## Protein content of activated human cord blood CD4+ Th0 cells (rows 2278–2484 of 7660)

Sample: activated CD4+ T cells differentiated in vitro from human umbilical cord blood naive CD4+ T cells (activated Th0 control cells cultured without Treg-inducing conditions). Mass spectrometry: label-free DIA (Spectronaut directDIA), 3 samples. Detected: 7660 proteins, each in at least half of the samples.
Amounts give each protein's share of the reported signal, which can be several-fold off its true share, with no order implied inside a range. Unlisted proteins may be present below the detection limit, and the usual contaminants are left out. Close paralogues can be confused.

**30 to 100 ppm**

| gene | description |
| --- | --- |
| AARS2 | Alanine--tRNA ligase, mitochondrial |
| AUH | Methylglutaconyl-CoA hydratase, mitochondrial |
| C1orf174 | UPF0688 protein C1orf174 |
| GRAMD4 | GRAM domain-containing protein 4 |
| MARS2 | Methionine--tRNA ligase, mitochondrial |
| MESD | LRP chaperone MESD |
| NAXE | NAD(P)H-hydrate epimerase |
| NDUFA3 | NADH dehydrogenase [ubiquinone] 1 alpha subcomplex subunit 3 |
| NFYC | Nuclear transcription factor Y subunit gamma |
| NRAS | GTPase NRas |
| PLK1 | Serine/threonine-protein kinase PLK1 |
| PSMB4 | Proteasome subunit beta type-4 |
| RARS2 | Probable arginine--tRNA ligase, mitochondrial |
| SLC25A17 | Peroxisomal membrane protein PMP34 |
| SMARCD3 | SWI/SNF-related matrix-associated actin-dependent regulator of chromatin subfamily D member 3 |
| STAT3 | Signal transducer and activator of transcription 3 |
| SUDS3 | Sin3 histone deacetylase corepressor complex component SDS3 |
| TACC1 | Transforming acidic coiled-coil-containing protein 1 |
| TMBIM6 | Bax inhibitor 1 |

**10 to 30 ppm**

| gene | description |
| --- | --- |
| ABHD10 | Palmitoyl-protein thioesterase ABHD10, mitochondrial |
| ACAT2 | Acetyl-CoA acetyltransferase, cytosolic |
| ACD | Adrenocortical dysplasia protein homolog |
| ACOT7 | Cytosolic acyl coenzyme A thioester hydrolase |
| ACP2 | Lysosomal acid phosphatase |
| AKAP17A | A-kinase anchor protein 17A |
| AKNA | Microtubule organization protein AKNA |
| ALB | Albumin |
| ANAPC2 | Anaphase-promoting complex subunit 2 |
| ANKLE2 | Ankyrin repeat and LEM domain-containing protein 2 |
| ANKRD44 | Serine/threonine-protein phosphatase 6 regulatory ankyrin repeat subunit B |
| ANP32A | Acidic leucine-rich nuclear phosphoprotein 32 family member A |
| ANP32E | Acidic leucine-rich nuclear phosphoprotein 32 family member E |
| ARF5 | ADP-ribosylation factor 5 |
| ARID2 | AT-rich interactive domain-containing protein 2 |
| ARL6IP6 | ADP-ribosylation factor-like protein 6-interacting protein 6 |
| ARRB2 | Beta-arrestin-2 |
| ASNS | Asparagine synthetase [glutamine-hydrolyzing] |
| ATAD5 | ATPase family AAA domain-containing protein 5 |
| ATF2 | Cyclic AMP-dependent transcription factor ATF-2 |
| ATP6V0A1 | V-type proton ATPase 116 kDa subunit a 1 |
| ATP6V1E1 | V-type proton ATPase subunit E 1 |
| BCKDK | Branched-chain alpha-ketoacid dehydrogenase kinase |
| BCL7C | B-cell CLL/lymphoma 7 protein family member C |
| BIRC5 | Baculoviral IAP repeat-containing protein 5 |
| BPNT2 | Golgi-resident adenosine 3',5'-bisphosphate 3'-phosphatase |
| BRD1 | Bromodomain-containing protein 1 |
| C1orf198 | Uncharacterized protein C1orf198 |
| CAPNS1 | Calpain small subunit 1 |
| CBLL1 | E3 ubiquitin-protein ligase Hakai |
| CBR1 | Carbonyl reductase [NADPH] 1 |
| CCDC9 | Coiled-coil domain-containing protein 9 |
| CD7 | T-cell antigen CD7 |
| CDS2 | Phosphatidate cytidylyltransferase 2 |
| CHCHD6 | MICOS complex subunit MIC25 |
| CHRAC1 | Chromatin accessibility complex protein 1 |
| CISD1 | CDGSH iron-sulfur domain-containing protein 1 |
| CMTM6 | CKLF-like MARVEL transmembrane domain-containing protein 6 |
| CPNE8 | Copine-8 |
| CUL3 | Cullin-3 |
| CUL4A | Cullin-4A |
| CUSTOS | Protein CUSTOS |
| CYFIP2 | Cytoplasmic FMR1-interacting protein 2 |
| DBT | Lipoamide acyltransferase component of branched-chain alpha-keto acid dehydrogenase complex, mitochondrial |
| DDX28 | Probable ATP-dependent RNA helicase DDX28 |
| DIS3 | Exosome complex exonuclease RRP44 |
| DMAC1 | Distal membrane-arm assembly complex protein 1 |
| DNAJC7 | DnaJ homolog subfamily C member 7 |
| DTYMK | Thymidylate kinase |
| ECE1 | Endothelin-converting enzyme 1 |
| EIF3K | Eukaryotic translation initiation factor 3 subunit K |
| ELF1 | ETS-related transcription factor Elf-1 |
| ELMO1 | Engulfment and cell motility protein 1 |
| EMC3 | ER membrane protein complex subunit 3 |
| ENDOD1 | Endonuclease domain-containing 1 protein |
| ENDOG | Endonuclease G, mitochondrial |
| FANCD2 | Fanconi anemia group D2 protein |
| FARSA | Phenylalanine--tRNA ligase alpha subunit |
| FLNC | Filamin-C |
| FMNL2 | Formin-like protein 2 |
| FOXK2 | Forkhead box protein K2 |
| FTH1 | Ferritin heavy chain |
| FTL | Ferritin light chain |
| FXN | Frataxin, mitochondrial |
| G3BP2 | Ras GTPase-activating protein-binding protein 2 |
| GNA11 | Guanine nucleotide-binding protein subunit alpha-11 |
| GPR171 | G-protein coupled receptor 171 |
| GPR89A/GPR89B | Golgi pH regulator A |
| H2BC14 | Histone H2B type 1-M |
| H3-3A | Histone H3.3 |
| HACL1 | 2-hydroxyacyl-CoA lyase 1 |
| HARS1 | Histidine--tRNA ligase, cytoplasmic |
| HMGCS1 | Hydroxymethylglutaryl-CoA synthase, cytoplasmic |
| HMGN5 | High mobility group nucleosome-binding domain-containing protein 5 |
| HSDL1 | Inactive hydroxysteroid dehydrogenase-like protein 1 |
| IDH3G | Isocitrate dehydrogenase [NAD] subunit gamma, mitochondrial |
| IGF2R | Cation-independent mannose-6-phosphate receptor |
| IL32 | Interleukin-32 |
| INTS7 | Integrator complex subunit 7 |
| ISOC2 | Isochorismatase domain-containing protein 2 |
| ITGB7 | Integrin beta-7 |
| ITM2B | Integral membrane protein 2B |
| ITM2C | Integral membrane protein 2C |
| KIAA2013 | Uncharacterized protein KIAA2013 |
| KPNA1 | Importin subunit alpha-5 |
| KYAT3 | Kynurenine--oxoglutarate transaminase 3 |
| LMF2 | Lipase maturation factor 2 |
| LYRM7 | Complex III assembly factor LYRM7 |
| MAP4 | Microtubule-associated protein 4 |
| MCAT | Malonyl-CoA-acyl carrier protein transacylase, mitochondrial |
| MCM3AP | Germinal-center associated nuclear protein |
| MGAT2 | Alpha-1,6-mannosyl-glycoprotein 2-beta-N-acetylglucosaminyltransferase |
| MGME1 | Mitochondrial genome maintenance exonuclease 1 |
| MIS18BP1 | Mis18-binding protein 1 |
| MOSPD2 | Motile sperm domain-containing protein 2 |
| MPP1 | 55 kDa erythrocyte membrane protein |
| MRPL4 | Large ribosomal subunit protein uL4m |
| MRPS14 | Small ribosomal subunit protein uS14m |
| MTA3 | Metastasis-associated protein MTA3 |
| MTF2 | Metal-response element-binding transcription factor 2 |
| MTFR2 | Mitochondrial fission regulator 2 |
| NDUFAF7 | Protein arginine methyltransferase NDUFAF7, mitochondrial |
| NEPRO | Nucleolus and neural progenitor protein |
| NIPSNAP3A | Protein NipSnap homolog 3A |
| NPAT | Protein NPAT |
| NPC1 | NPC intracellular cholesterol transporter 1 |
| NPEPPS | Puromycin-sensitive aminopeptidase |
| NR2C2 | Nuclear receptor subfamily 2 group C member 2 |
| NSFL1C | NSFL1 cofactor p47 |
| OAS3 | 2'-5'-oligoadenylate synthase 3 |
| OLA1 | Obg-like ATPase 1 |
| ORC3 | Origin recognition complex subunit 3 |
| PALM2AKAP2 | PALM2-AKAP2 fusion protein |
| PCMT1 | Protein-L-isoaspartate(D-aspartate) O-methyltransferase |
| PDCD10 | Programmed cell death protein 10 |
| PDPR | Pyruvate dehydrogenase phosphatase regulatory subunit, mitochondrial |
| PGLS | 6-phosphogluconolactonase |
| PISD | Phosphatidylserine decarboxylase proenzyme, mitochondrial |
| PNKP | Bifunctional polynucleotide phosphatase/kinase |
| POLD1 | DNA polymerase delta catalytic subunit |
| POLG2 | DNA polymerase subunit gamma-2 |
| POLR2I | DNA-directed RNA polymerase II subunit RPB9 |
| POLRMT | DNA-directed RNA polymerase, mitochondrial |
| PPWD1 | Peptidylprolyl isomerase domain and WD repeat-containing protein 1 |
| PRR11 | Proline-rich protein 11 |
| PSMC4 | 26S proteasome regulatory subunit 6B |
| PSMD1 | 26S proteasome non-ATPase regulatory subunit 1 |
| PSMD12 | 26S proteasome non-ATPase regulatory subunit 12 |
| PTGES3 | Prostaglandin E synthase 3 |
| RAB11FIP1 | Rab11 family-interacting protein 1 |
| RAD50 | DNA repair protein RAD50 |
| RAVER1 | Ribonucleoprotein PTB-binding 1 |
| RBM6 | RNA-binding protein 6 |
| RBM7 | RNA-binding protein 7 |
| RCC1L | RCC1-like G exchanging factor-like protein |
| RETREG3 | Reticulophagy regulator 3 |
| RNF2 | E3 ubiquitin-protein ligase RING2 |
| RNF213 | E3 ubiquitin-protein ligase RNF213 |
| RP2 | Protein XRP2 |
| RPP38 | Ribonuclease P protein subunit p38 |
| RRM1 | Ribonucleoside-diphosphate reductase large subunit |
| RUNX1 | Runt-related transcription factor 1 |
| SCAMP2 | Secretory carrier-associated membrane protein 2 |
| SCRIB | Protein scribble homolog |
| SENP1 | Sentrin-specific protease 1 |
| SEPTIN11 | Septin-11 |
| SIRPG | Signal-regulatory protein gamma |
| SLC12A4 | Solute carrier family 12 member 4 |
| SLC25A15 | Mitochondrial ornithine transporter 1 |
| SLC33A1 | Acetyl-coenzyme A transporter 1 |
| SLC38A1 | Sodium-coupled neutral amino acid symporter 1 |
| SMAD3 | Mothers against decapentaplegic homolog 3 |
| SMC5 | Structural maintenance of chromosomes protein 5 |
| SMC6 | Structural maintenance of chromosomes protein 6 |
| SMIM8 | Small integral membrane protein 8 |
| SNIP1 | Smad nuclear-interacting protein 1 |
| SNX9 | Sorting nexin-9 |
| SP110 | Sp110 nuclear body protein |
| SPOCK2 | Testican-2 |
| SPRYD4 | SPRY domain-containing protein 4 |
| STX10 | Syntaxin-10 |
| STX12 | Syntaxin-12 |
| TACO1 | Translational activator of cytochrome c oxidase 1 |
| TAF5 | Transcription initiation factor TFIID subunit 5 |
| TCAF2 | TRPM8 channel-associated factor 2 |
| TES | Testin |
| TFAP4 | Transcription factor AP-4 |
| TMA16 | Translation machinery-associated protein 16 |
| TMED2 | Transmembrane emp24 domain-containing protein 2 |
| TMED7 | Transmembrane emp24 domain-containing protein 7 |
| TMEM120A | Transmembrane protein 120A |
| TMUB1 | Transmembrane and ubiquitin-like domain-containing protein 1 |
| TNFRSF18 | Tumor necrosis factor receptor superfamily member 18 |
| TOP3A | DNA topoisomerase 3-alpha |
| TXNL1 | Thioredoxin-like protein 1 |
| UBAP2L | Ubiquitin-associated protein 2-like |
| UQCC5 | Ubiquinol-cytochrome c reductase complex assembly factor 5 |
| USE1 | Vesicle transport protein USE1 |
| USP3 | Ubiquitin carboxyl-terminal hydrolase 3 |
| WAS | Actin nucleation-promoting factor WAS |
| WDR91 | WD repeat-containing protein 91 |
| WIZ | Protein Wiz |
| YBX3 | Y-box-binding protein 3 |
| YIF1B | Protein YIF1B |
| YTHDF3 | YTH domain-containing family protein 3 |
| YY1 | Transcriptional repressor protein YY1 |
| ZDHHC13 | Palmitoyltransferase ZDHHC13 |
| ZNF687 | Zinc finger protein 687 |